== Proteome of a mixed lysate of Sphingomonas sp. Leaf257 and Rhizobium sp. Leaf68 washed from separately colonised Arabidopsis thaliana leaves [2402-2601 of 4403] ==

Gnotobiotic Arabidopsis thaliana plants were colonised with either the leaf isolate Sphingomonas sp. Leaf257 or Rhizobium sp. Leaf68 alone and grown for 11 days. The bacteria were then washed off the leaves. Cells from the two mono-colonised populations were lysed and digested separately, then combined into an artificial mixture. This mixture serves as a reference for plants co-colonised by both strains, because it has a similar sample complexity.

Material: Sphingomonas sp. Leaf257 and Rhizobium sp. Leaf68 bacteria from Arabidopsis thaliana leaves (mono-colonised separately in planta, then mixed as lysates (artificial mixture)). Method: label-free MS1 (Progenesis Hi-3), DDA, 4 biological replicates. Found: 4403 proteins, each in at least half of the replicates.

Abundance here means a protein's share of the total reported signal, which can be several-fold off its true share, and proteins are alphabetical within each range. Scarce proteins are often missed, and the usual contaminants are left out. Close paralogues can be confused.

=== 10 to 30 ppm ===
gene_or_accession	protein	organism
1736231.3.peg.1040	23S rRNA (uridine(2552)-2'-O)-methyltransferase (EC 2.1.1.166)	Rhizobium sp. Leaf68
1736231.3.peg.1044	Acetoacetyl-CoA synthetase (EC 6.2.1.16)	Rhizobium sp. Leaf68
1736231.3.peg.1112	Flagellin protein FlaA	Rhizobium sp. Leaf68
1736231.3.peg.1357	hypothetical protein	Rhizobium sp. Leaf68
1736231.3.peg.1359	Nodulation protein N	Rhizobium sp. Leaf68
1736231.3.peg.1433	N-acetylglutamate kinase (EC 2.7.2.8)	Rhizobium sp. Leaf68
1736231.3.peg.1437	ABC transporter, ATP-binding protein (cluster 1, maltose/g3p/polyamine/iron)	Rhizobium sp. Leaf68
1736231.3.peg.1469	Outer membrane lipoprotein omp10 precursor	Rhizobium sp. Leaf68
1736231.3.peg.1483	Predicted N-formylglutamate amidohydrolase	Rhizobium sp. Leaf68
1736231.3.peg.1489	N5-carboxyaminoimidazole ribonucleotide synthase (EC 6.3.4.18)	Rhizobium sp. Leaf68
1736231.3.peg.151	LSU rRNA pseudouridine(955/2504/2580) synthase (EC 5.4.99.24)	Rhizobium sp. Leaf68
1736231.3.peg.158	Msr0042 protein	Rhizobium sp. Leaf68
1736231.3.peg.1630	Urease gamma subunit (EC 3.5.1.5)	Rhizobium sp. Leaf68
1736231.3.peg.1631	Urease beta subunit (EC 3.5.1.5)	Rhizobium sp. Leaf68
1736231.3.peg.1658	hypothetical protein	Rhizobium sp. Leaf68
1736231.3.peg.1698	L,D-transpeptidase	Rhizobium sp. Leaf68
1736231.3.peg.170	Deoxycytidylate deaminase (EC 3.5.4.12)	Rhizobium sp. Leaf68
1736231.3.peg.1703	ATP-dependent RNA helicase RhlE (EC 3.6.4.13)	Rhizobium sp. Leaf68
1736231.3.peg.171	Nucleoside triphosphate pyrophosphohydrolase MazG (EC 3.6.1.8)	Rhizobium sp. Leaf68
1736231.3.peg.1745	Adenine deaminase (EC 3.5.4.2)	Rhizobium sp. Leaf68
1736231.3.peg.1783	FIG003492: Threonine dehydrogenase and related Zn-dependent dehydrogenases	Rhizobium sp. Leaf68
1736231.3.peg.1828	Xaa-Pro dipeptidase (EC 3.4.13.9)	Rhizobium sp. Leaf68
1736231.3.peg.1941	5,10-methylenetetrahydrofolate reductase (EC 1.5.1.20)	Rhizobium sp. Leaf68
1736231.3.peg.1968	D-alanine--D-alanine ligase (EC 6.3.2.4)	Rhizobium sp. Leaf68
1736231.3.peg.2029	Methyl-accepting chemotaxis protein	Rhizobium sp. Leaf68
1736231.3.peg.2147	hypothetical protein	Rhizobium sp. Leaf68
1736231.3.peg.2198	Multimodular transpeptidase-transglycosylase (EC 2.4.1.129) (EC 3.4.-.-)	Rhizobium sp. Leaf68
1736231.3.peg.2213	Potassium efflux system KefA protein / Small-conductance mechanosensitive channel	Rhizobium sp. Leaf68
1736231.3.peg.2217	Indole-3-glycerol phosphate synthase (EC 4.1.1.48)	Rhizobium sp. Leaf68
1736231.3.peg.227	hypothetical protein	Rhizobium sp. Leaf68
1736231.3.peg.2273	Oxidoreductase, short-chain dehydrogenase/reductase family	Rhizobium sp. Leaf68
1736231.3.peg.2375	ABC transporter, substrate-binding protein (cluster 1, maltose/g3p/polyamine/iron)	Rhizobium sp. Leaf68
1736231.3.peg.2416	Inositol monophosphatase family protein	Rhizobium sp. Leaf68
1736231.3.peg.2424	FIG00899427: hypothetical protein	Rhizobium sp. Leaf68
1736231.3.peg.2464	branched-chain amino acid ABC transporter, periplasmic amino acid-binding protein, putative	Rhizobium sp. Leaf68
1736231.3.peg.2481	Oligopeptide ABC transporter, ATP-binding protein OppD (TC 3.A.1.5.1) / Oligopeptide ABC transporter, ATP-binding protein OppF (TC 3.A.1.5.1)	Rhizobium sp. Leaf68
1736231.3.peg.2494	Glycine betaine/L-proline transport ATP-binding protein ProV (TC 3.A.1.12.1)	Rhizobium sp. Leaf68
1736231.3.peg.2546	ABC transporter, ATP-binding protein (cluster 1, maltose/g3p/polyamine/iron)	Rhizobium sp. Leaf68
1736231.3.peg.2552	beta-N-acetylglucosaminidase (EC 3.2.1.52)	Rhizobium sp. Leaf68
1736231.3.peg.260	Inosine-uridine preferring nucleoside hydrolase (EC 3.2.2.1)	Rhizobium sp. Leaf68
1736231.3.peg.267	3-oxoacyl-[acyl-carrier-protein] synthase II (EC 2.3.1.41)	Rhizobium sp. Leaf68
1736231.3.peg.269	Acyl carrier protein	Rhizobium sp. Leaf68
1736231.3.peg.2712	hypothetical protein	Rhizobium sp. Leaf68
1736231.3.peg.2735	Maltodextrin ABC transporter, substrate-binding protein MdxE	Rhizobium sp. Leaf68
1736231.3.peg.2776	Glucan 1,4-alpha-glucosidase (EC 3.2.1.3)	Rhizobium sp. Leaf68
1736231.3.peg.279	Methionine aminopeptidase (EC 3.4.11.18)	Rhizobium sp. Leaf68
1736231.3.peg.2901	hypothetical protein	Rhizobium sp. Leaf68
1736231.3.peg.2917	T6SS associated component TagJ (ImpE)	Rhizobium sp. Leaf68
1736231.3.peg.2973	ABC transporter, substrate-binding protein (cluster 5, nickel/peptides/opines)	Rhizobium sp. Leaf68
1736231.3.peg.3004	Cysteine desulfurase (EC 2.8.1.7)	Rhizobium sp. Leaf68
1736231.3.peg.3093	ABC transporter, ATP-binding protein (cluster 5, nickel/peptides/opines) / ABC transporter, ATP-binding protein (cluster 5, nickel/peptides/opines)	Rhizobium sp. Leaf68
1736231.3.peg.3106	Fructose ABC transporter, permease component FrcC	Rhizobium sp. Leaf68
1736231.3.peg.3123	tRNA pseudouridine(55) synthase (EC 5.4.99.25)	Rhizobium sp. Leaf68
1736231.3.peg.3237	Alpha-D-ribose 1-methylphosphonate 5-triphosphate synthase subunit PhnG (EC 2.7.8.37)	Rhizobium sp. Leaf68
1736231.3.peg.3250	Osmoprotectant ABC transporter binding protein YehZ	Rhizobium sp. Leaf68
1736231.3.peg.3264	Pyrimidine monooxygenase RutA (EC 1.14.99.46)	Rhizobium sp. Leaf68
1736231.3.peg.328	Ferredoxin, 2Fe-2S	Rhizobium sp. Leaf68
1736231.3.peg.3289	Ribonucleotide reductase transcriptional regulator NrdR	Rhizobium sp. Leaf68
1736231.3.peg.3291	hypothetical protein	Rhizobium sp. Leaf68
1736231.3.peg.3299	DNA topoisomerase IV subunit A (EC 5.99.1.3)	Rhizobium sp. Leaf68
1736231.3.peg.3346	Mannose-6-phosphate isomerase (EC 5.3.1.8)	Rhizobium sp. Leaf68
1736231.3.peg.3418	BUG/TctC family periplasmic protein	Rhizobium sp. Leaf68
1736231.3.peg.3438	Succinate-semialdehyde dehydrogenase	Rhizobium sp. Leaf68
1736231.3.peg.3460	Glutathione S-transferase family protein	Rhizobium sp. Leaf68
1736231.3.peg.3496	Cobalt ABC transporter, substrate-binding protein CbtJ	Rhizobium sp. Leaf68
1736231.3.peg.350	Hydrolase, alpha/beta fold family	Rhizobium sp. Leaf68
1736231.3.peg.3542	Hydroxymethylpyrimidine phosphate kinase ThiD (EC 2.7.4.7)	Rhizobium sp. Leaf68
1736231.3.peg.3570	D-3-phosphoglycerate dehydrogenase (EC 1.1.1.95)	Rhizobium sp. Leaf68
1736231.3.peg.363	Valine--pyruvate aminotransferase (EC 2.6.1.66)	Rhizobium sp. Leaf68
1736231.3.peg.3644	cAMP-binding proteins - catabolite gene activator and regulatory subunit of cAMP-dependent protein kinases	Rhizobium sp. Leaf68
1736231.3.peg.3653	hypothetical protein	Rhizobium sp. Leaf68
1736231.3.peg.3659	ABC transporter, ATP-binding protein (cluster 5, nickel/peptides/opines) / ABC transporter, ATP-binding protein (cluster 5, nickel/peptides/opines)	Rhizobium sp. Leaf68
1736231.3.peg.3707	Protein of unknown function DUF55	Rhizobium sp. Leaf68
1736231.3.peg.3708	YciL protein	Rhizobium sp. Leaf68
1736231.3.peg.3734		Rhizobium sp. Leaf68
1736231.3.peg.3766	Chorismate mutase I (EC 5.4.99.5)	Rhizobium sp. Leaf68
1736231.3.peg.3790	TRAP-type C4-dicarboxylate transport system, periplasmic component	Rhizobium sp. Leaf68
1736231.3.peg.3797	2-hydroxy-3-oxopropionate reductase (EC 1.1.1.60)	Rhizobium sp. Leaf68
1736231.3.peg.3806	hypothetical protein	Rhizobium sp. Leaf68
1736231.3.peg.3844	Exodeoxyribonuclease III (EC 3.1.11.2)	Rhizobium sp. Leaf68
1736231.3.peg.3862	Peptidase M20D, amidohydrolase	Rhizobium sp. Leaf68
1736231.3.peg.3885		Rhizobium sp. Leaf68
1736231.3.peg.391	Aspartate carbamoyltransferase (EC 2.1.3.2)	Rhizobium sp. Leaf68
1736231.3.peg.3918	Phosphoribosylanthranilate isomerase (EC 5.3.1.24)	Rhizobium sp. Leaf68
1736231.3.peg.3934	Sensor histidine kinase ChvG (EC 2.7.3.-)	Rhizobium sp. Leaf68
1736231.3.peg.400	LSU ribosomal protein L33p @ LSU ribosomal protein L33p, zinc-independent	Rhizobium sp. Leaf68
1736231.3.peg.4004		Rhizobium sp. Leaf68
1736231.3.peg.4075	Glucose-1-phosphate cytidylyltransferase (EC 2.7.7.33)	Rhizobium sp. Leaf68
1736231.3.peg.4091	ATP:Cob(I)alamin adenosyltransferase (EC 2.5.1.17)	Rhizobium sp. Leaf68
1736231.3.peg.4179	Lipid A phosphoethanolamine transferase, putative	Rhizobium sp. Leaf68
1736231.3.peg.4320	Type I restriction-modification system, DNA-methyltransferase subunit M (EC 2.1.1.72)	Rhizobium sp. Leaf68
1736231.3.peg.4416	Exopolyphosphatase (EC 3.6.1.11)	Rhizobium sp. Leaf68
1736231.3.peg.4426	23S rRNA (adenine(2030)-N(6))-methyltransferase (EC 2.1.1.266)	Rhizobium sp. Leaf68
1736231.3.peg.4474	Signal transduction histidine kinase CheA	Rhizobium sp. Leaf68
1736231.3.peg.4519	Dihydroorotate dehydrogenase (quinone) (EC 1.3.5.2)	Rhizobium sp. Leaf68
1736231.3.peg.4561	hypothetical protein	Rhizobium sp. Leaf68
1736231.3.peg.4639	GTP-binding protein EngB	Rhizobium sp. Leaf68
1736231.3.peg.521	FIG01269488: protein, clustered with ribosomal protein L32p	Rhizobium sp. Leaf68
1736231.3.peg.556	UPF0701 protein YicC	Rhizobium sp. Leaf68
1736231.3.peg.570	Membrane fusion component of MSF-type tripartite multidrug efflux system	Rhizobium sp. Leaf68
1736231.3.peg.582	NAD/NADP dependent oxidoreductase	Rhizobium sp. Leaf68
1736231.3.peg.586	Gfa-like protein	Rhizobium sp. Leaf68
1736231.3.peg.587	Proline iminopeptidase (EC 3.4.11.5)	Rhizobium sp. Leaf68
1736231.3.peg.627	Mll7752 protein	Rhizobium sp. Leaf68
1736231.3.peg.739	UPF0061 protein YdiU	Rhizobium sp. Leaf68
1736231.3.peg.744	Heavy metal resistance transcriptional regulator HmrR	Rhizobium sp. Leaf68
1736231.3.peg.745	Lead, cadmium, zinc and mercury transporting ATPase (EC 3.6.3.3) (EC 3.6.3.5)	Rhizobium sp. Leaf68
1736231.3.peg.818	Transcriptional regulator, MarR family	Rhizobium sp. Leaf68
1736231.3.peg.856	Pyruvate,phosphate dikinase (EC 2.7.9.1)	Rhizobium sp. Leaf68
1736231.3.peg.897	Glyoxalase/bleomycin resistance protein/dioxygenase	Rhizobium sp. Leaf68
1736231.3.peg.905	hypothetical protein	Rhizobium sp. Leaf68
1736231.3.peg.928	Flavodoxin reductases (ferredoxin-NADPH reductases) family 1	Rhizobium sp. Leaf68
1736231.3.peg.949	Protease sohB	Rhizobium sp. Leaf68
1736309.3.peg.1046	RpfF protein	Sphingomonas sp. Leaf257
1736309.3.peg.1079	hypothetical protein	Sphingomonas sp. Leaf257
1736309.3.peg.109	Serine acetyltransferase (EC 2.3.1.30)	Sphingomonas sp. Leaf257
1736309.3.peg.1117	hypothetical protein	Sphingomonas sp. Leaf257
1736309.3.peg.113	Sugar or sugar phosphate isomerase/epimerase/dehydrotase	Sphingomonas sp. Leaf257
1736309.3.peg.1148	Propionyl-CoA carboxylase carboxyl transferase subunit (EC 6.4.1.3)	Sphingomonas sp. Leaf257
1736309.3.peg.1174	Phosphomannomutase (EC 5.4.2.8)	Sphingomonas sp. Leaf257
1736309.3.peg.1196	Lead, cadmium, zinc and mercury transporting ATPase (EC 3.6.3.3) (EC 3.6.3.5)	Sphingomonas sp. Leaf257
1736309.3.peg.120	Uncharacterized oxidoreductase Atu4375	Sphingomonas sp. Leaf257
1736309.3.peg.1398	Heat-inducible transcription repressor HrcA	Sphingomonas sp. Leaf257
1736309.3.peg.142	Transglutaminase-like	Sphingomonas sp. Leaf257
1736309.3.peg.146	Putative phosphatase YfbT	Sphingomonas sp. Leaf257
1736309.3.peg.1487	ATP-dependent helicase HrpB	Sphingomonas sp. Leaf257
1736309.3.peg.1589	ParA-like protein	Sphingomonas sp. Leaf257
1736309.3.peg.1756	hypothetical protein	Sphingomonas sp. Leaf257
1736309.3.peg.176	hypothetical protein	Sphingomonas sp. Leaf257
1736309.3.peg.1804	hypothetical protein	Sphingomonas sp. Leaf257
1736309.3.peg.1816	tRNA dimethylallyltransferase (EC 2.5.1.75)	Sphingomonas sp. Leaf257
1736309.3.peg.1856	beta-N-acetylglucosaminidase (EC 3.2.1.52)	Sphingomonas sp. Leaf257
1736309.3.peg.2121	hypothetical protein	Sphingomonas sp. Leaf257
1736309.3.peg.2143	Transcriptional regulator	Sphingomonas sp. Leaf257
1736309.3.peg.2192	hypothetical protein	Sphingomonas sp. Leaf257
1736309.3.peg.2217	hypothetical protein	Sphingomonas sp. Leaf257
1736309.3.peg.224	3-ketoacyl-CoA thiolase (EC 2.3.1.16) @ Acetyl-CoA acetyltransferase (EC 2.3.1.9)	Sphingomonas sp. Leaf257
1736309.3.peg.231	hypothetical protein	Sphingomonas sp. Leaf257
1736309.3.peg.2321	hypothetical protein	Sphingomonas sp. Leaf257
1736309.3.peg.2336	NAD(P)H-hydrate epimerase (EC 5.1.99.6) / ADP-dependent (S)-NAD(P)H-hydrate dehydratase (EC 4.2.1.136)	Sphingomonas sp. Leaf257
1736309.3.peg.2342	DNA recombination protein RmuC	Sphingomonas sp. Leaf257
1736309.3.peg.236	Conserved hypothetical protein probably involved in sulfate reduction	Sphingomonas sp. Leaf257
1736309.3.peg.2366	Phosphoribosylglycinamide formyltransferase (EC 2.1.2.2)	Sphingomonas sp. Leaf257
1736309.3.peg.2378	Nicotinamide-nucleotide amidase (EC 3.5.1.42)	Sphingomonas sp. Leaf257
1736309.3.peg.2380	2-C-methyl-D-erythritol 4-phosphate cytidylyltransferase (EC 2.7.7.60) / 2-C-methyl-D-erythritol 2,4-cyclodiphosphate synthase (EC 4.6.1.12)	Sphingomonas sp. Leaf257
1736309.3.peg.2381	tRNA-dihydrouridine synthase DusB	Sphingomonas sp. Leaf257
1736309.3.peg.2390	Metal-dependent hydrolases of the beta-lactamase superfamily I	Sphingomonas sp. Leaf257
1736309.3.peg.2399	hypothetical protein	Sphingomonas sp. Leaf257
1736309.3.peg.2477	Phosphate transport system regulatory protein PhoU	Sphingomonas sp. Leaf257
1736309.3.peg.2504	hypothetical protein	Sphingomonas sp. Leaf257
1736309.3.peg.266	hypothetical protein	Sphingomonas sp. Leaf257
1736309.3.peg.2709	Uncharacterized protein CC_3060	Sphingomonas sp. Leaf257
1736309.3.peg.2789	putative exonuclease	Sphingomonas sp. Leaf257
1736309.3.peg.2792	Two-component system sensor histidine kinase	Sphingomonas sp. Leaf257
1736309.3.peg.2828	hypothetical protein	Sphingomonas sp. Leaf257
1736309.3.peg.2928	hypothetical protein	Sphingomonas sp. Leaf257
1736309.3.peg.2950	Nitrogen regulatory protein P-II, GlnK	Sphingomonas sp. Leaf257
1736309.3.peg.2963	LSU ribosomal protein L32p @ LSU ribosomal protein L32p, zinc-dependent	Sphingomonas sp. Leaf257
1736309.3.peg.3024	Mg/Co/Ni transporter MgtE, CBS domain-containing	Sphingomonas sp. Leaf257
1736309.3.peg.3033	8-amino-7-oxononanoate synthase (EC 2.3.1.47)	Sphingomonas sp. Leaf257
1736309.3.peg.3108	FMN adenylyltransferase (EC 2.7.7.2) / Riboflavin kinase (EC 2.7.1.26)	Sphingomonas sp. Leaf257
1736309.3.peg.3257	Glycerophosphoryl diester phosphodiesterase (EC 3.1.4.46) periplasmic (secreted in GramPositives)	Sphingomonas sp. Leaf257
1736309.3.peg.3296	hypothetical protein	Sphingomonas sp. Leaf257
1736309.3.peg.3328	FIG138056: a glutathione-dependent thiol reductase	Sphingomonas sp. Leaf257
1736309.3.peg.3362	Acetylornithine deacetylase/Succinyl-diaminopimelate desuccinylase and related deacylases	Sphingomonas sp. Leaf257
1736309.3.peg.3406	Alkanal monooxygenase alpha chain (EC 1.14.14.3)	Sphingomonas sp. Leaf257
1736309.3.peg.342	hypothetical protein	Sphingomonas sp. Leaf257
1736309.3.peg.3420	SAM-dependent methyltransferase	Sphingomonas sp. Leaf257
1736309.3.peg.3434	Acetyltransferase, GNAT family	Sphingomonas sp. Leaf257
1736309.3.peg.3438	16 kDa heat shock protein A	Sphingomonas sp. Leaf257
1736309.3.peg.346	Helicase PriA essential for oriC/DnaA-independent DNA replication	Sphingomonas sp. Leaf257
1736309.3.peg.3518	Rrf2-linked NADH-flavin reductase	Sphingomonas sp. Leaf257
1736309.3.peg.3526	DksA family protein PA5536 (no Zn-finger)	Sphingomonas sp. Leaf257
1736309.3.peg.3532	hypothetical protein	Sphingomonas sp. Leaf257
1736309.3.peg.3592	hypothetical protein	Sphingomonas sp. Leaf257
1736309.3.peg.3764	Organic hydroperoxide resistance transcriptional regulator	Sphingomonas sp. Leaf257
1736309.3.peg.3801	hypothetical protein	Sphingomonas sp. Leaf257
1736309.3.peg.3824	Cytochrome c oxidase polypeptide II (EC 1.9.3.1)	Sphingomonas sp. Leaf257
1736309.3.peg.3834	Uncharacterized protein DUF983 associated with cytochrome c oxidase?	Sphingomonas sp. Leaf257
1736309.3.peg.3844	ATP-dependent RNA helicase RhlE (EC 3.6.4.13)	Sphingomonas sp. Leaf257
1736309.3.peg.386	Putative protease	Sphingomonas sp. Leaf257
1736309.3.peg.3899	Uncharacterized protein CC_3750	Sphingomonas sp. Leaf257
1736309.3.peg.3924	Phosphoenolpyruvate synthase regulatory protein	Sphingomonas sp. Leaf257
1736309.3.peg.3935	putative secreted protein	Sphingomonas sp. Leaf257
1736309.3.peg.3974	Glutamyl-tRNA(Gln) synthetase (EC 6.1.1.24)	Sphingomonas sp. Leaf257
1736309.3.peg.3988	hypothetical protein APECO1_2271	Sphingomonas sp. Leaf257
1736309.3.peg.3994	hypothetical protein	Sphingomonas sp. Leaf257
1736309.3.peg.4031	Polyketide synthase modules and related proteins	Sphingomonas sp. Leaf257
1736309.3.peg.4189	Pyrroline-5-carboxylate reductase (EC 1.5.1.2)	Sphingomonas sp. Leaf257
1736309.3.peg.4266	hypothetical protein	Sphingomonas sp. Leaf257
1736309.3.peg.468	Queuine tRNA-ribosyltransferase (EC 2.4.2.29)	Sphingomonas sp. Leaf257
1736309.3.peg.533	hypothetical protein	Sphingomonas sp. Leaf257
1736309.3.peg.551	Nicotinate phosphoribosyltransferase (EC 6.3.4.21)	Sphingomonas sp. Leaf257
1736309.3.peg.677	hypothetical protein	Sphingomonas sp. Leaf257
1736309.3.peg.766	hypothetical protein	Sphingomonas sp. Leaf257
1736309.3.peg.855	hypothetical protein	Sphingomonas sp. Leaf257
1736309.3.peg.857	Pirin	Sphingomonas sp. Leaf257
1736309.3.peg.895	Hemolysins and related proteins containing CBS domains	Sphingomonas sp. Leaf257
1736309.3.peg.92	T1SS secreted agglutinin RTX	Sphingomonas sp. Leaf257
1736309.3.peg.977	Glucans biosynthesis glucosyltransferase H	Sphingomonas sp. Leaf257